VPS4B vacuolar protein sorting 4 homolog B (S. cerevisiae) in Equus caballus

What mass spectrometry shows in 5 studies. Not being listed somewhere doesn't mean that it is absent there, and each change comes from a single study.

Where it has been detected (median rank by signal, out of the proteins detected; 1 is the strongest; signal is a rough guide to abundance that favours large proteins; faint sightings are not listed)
- common digital extensor tendon — #820 of 3800 (1 study)
- articular cartilage — #750 of 3000 (1 study)
- deep digital flexor tendon — #900 of 3900 (1 study)
- superficial digital flexor tendon — #990 of 4600 (1 study)
- endometrium — #710 of 2000 (1 study)
- myofibroblasts — #1400 of 3200 (1 study)
- right ventricle — #1900 of 4600 (1 study)
- left atrium — #2000 of 4500 (1 study)
- right atrium — #2100 of 4800 (1 study)
- left ventricle — #2100 of 4500 (1 study)